== Succinyl-CoA:glutarate CoA-transferase (Sugct) in Mus musculus ==

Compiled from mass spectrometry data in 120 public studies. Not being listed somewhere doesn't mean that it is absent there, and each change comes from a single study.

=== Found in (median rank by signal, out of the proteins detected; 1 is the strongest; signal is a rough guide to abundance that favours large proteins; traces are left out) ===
• kidney tubules; #540 of 6100 (2 studies, 500 to 570)
• kidney; #830 of 5100 (26 studies, middle half 680 to 1000)
• kidney cortex; #580 of 1700 (1 study)
• hepatocytes; #1300 of 6600 (3 studies, 810 to 1800)
• liver; #1700 of 5100 (73 studies, middle half 1400 to 2200)
• glomerulus; #1800 of 4200 (3 studies, 1700 to 3400)
• kidney glomerulus; #2700 of 8800 (1 study)
• brown adipose tissue; #2600 of 6000 (5 studies, 2200 to 4000)
• astrocytes; #3200 of 6800 (2 studies, 2600 to 3900)
• thalamus; #4300 of 8800 (1 study)
• adipose tissue; #3900 of 6500 (1 study)
• brain; #4200 of 6900 (8 studies, middle half 3500 to 4800)
• forebrain; #4700 of 7600 (1 study)
• striatum; #4800 of 7700 (2 studies, 4100 to 5500)
• subcutaneous adipose tissue; #5100 of 8700 (1 study)
• visceral adipose tissue; #5500 of 8700 (1 study)
• glomeruli; #6200 of 9700 (1 study)

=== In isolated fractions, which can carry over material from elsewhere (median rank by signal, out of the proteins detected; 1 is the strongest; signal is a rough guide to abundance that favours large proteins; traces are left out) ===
• kidney, mitochondria; #180 of 1100 (2 studies, 140 to 230)
• liver, mitochondria; #600 of 2300 (2 studies, 510 to 690)
• kidney, nuclear extract; #1100 of 7200 (1 study)
• brown adipose tissue, mitochondria; #1100 of 4300 (1 study)
• liver, cytoplasm; #1600 of 6600 (1 study)

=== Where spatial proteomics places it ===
• mitochondrion; liver

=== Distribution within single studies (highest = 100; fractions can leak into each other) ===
• kidney mitochondria 100, liver mitochondria 29, brown adipose tissue mitochondria 3, heart mitochondria 1
• kidney 100, liver 47, brain 20
• kidney 100
• kidney 100, liver 47, brain 16
• kidney 100, liver 24

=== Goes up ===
• Emc3 knockout vs floxed control, in brown adipose tissue of mice: 1.7-fold (n=3)
• NPLC0393 vs no NPLC0393, both with CCl4, in liver of male C57BL/6 mice: 1.6-fold (n=3)
• IMT vs vehicle, both on a chow diet, in liver tissue of adult male C57BL/6N mice on a chow diet: 1.6-fold (n=3)
• IMT vs vehicle, both on a high-fat diet, in liver tissue of adult male C57BL/6N mice on a high-fat diet: 1.7-fold (n=3)
• IMT vs vehicle, both on a chow diet, in ultrapure mitochondria isolated from liver of adult male C57BL/6N mice on a chow diet: 1.7-fold (n=3)
• 450 mOsm/l medium vs 350 mOsm/l control, both at 37 °C, in quiescent primary lung fibroblasts from mice, grown to confluence in culture: 1.5-fold (n=2)
• 32 °C vs 37 °C, both in 350 mOsm/l medium, in quiescent primary lung fibroblasts from mice, grown to confluence in culture: 1.3-fold (n=2)
• cold (5 °C) vs thermoneutral (30 °C), 3 weeks, in subcutaneous white adipose tissue of male C57BL/6J mice: 2.6-fold (n=5)

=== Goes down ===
• germline Ucp1 knockout vs wild type, in brown adipose tissue of adult mice: 2.6-fold (n=8)
• high-fat diet vs normal chow diet, in interscapular brown adipose tissue of mice: 4-fold (n=4)
• DEN-induced tumor vs saline-treated liver, in mitochondria isolated from liver of adult C3H/HeJ mice: 3.5-fold (n=8)
• DEN-induced tumor vs nontumor tissue of DEN-treated mice, in mitochondria isolated from liver of adult C3H/HeJ mice: 4.4-fold (n=9)
• Apc/Smad4 intestinal cancer cachexia vs wild-type littermates, males, in liver of C57BL/6N-background mice: 1.5-fold (n=2)
• SEKI melanoma xenograft cachexia vs tumour-free controls, females, in liver of BALB/c nude mice: 1.5-fold (n=2)
• CGI-58 ASO vs control ASO, both on CDAHFD, in liver of mice fed a choline-deficient, L-amino acid-defined, high-fat diet: 2.1-fold (n=6)
• CCl4 vs olive oil control, in liver of male C57BL/6 mice: 2.4-fold (n=3)
• liver-specific Lonp1 knockout vs wild type, in liver of mice: 3.3-fold (n=3)

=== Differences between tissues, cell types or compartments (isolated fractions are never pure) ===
• kidney vs liver, in Mus musculus mitochondria: 3.4-fold higher (n=5)
• kidney vs brain, in Mus musculus: 4.9-fold higher (n=2)
• kidney vs brain, in Mus musculus: 6-fold higher (n=2)
• kidney vs liver, ZT4, in Mus musculus nuclear extract: 2.5-fold higher (n=3)
• kidney vs liver, ZT7, in Mus musculus nuclear extract: 2.8-fold higher (n=3)
• kidney vs liver, ZT10, in Mus musculus nuclear extract: 3.1-fold higher (n=3)
• liver vs heart, in Mus musculus mitochondria: 24-fold higher (n=5)
• liver vs brain, in Mus musculus: 2.4-fold higher (n=2)
• liver vs brain, in Mus musculus: 2.8-fold higher (n=2)
• lung vs kidney, in Mus musculus: quantified only in kidney (n=3)
• lung vs liver, ZT7, in Mus musculus nuclear extract: quantified only in Liver ZT7 (n=3)
• lung vs liver, ZT10, in Mus musculus nuclear extract: quantified only in Liver ZT10 (n=3)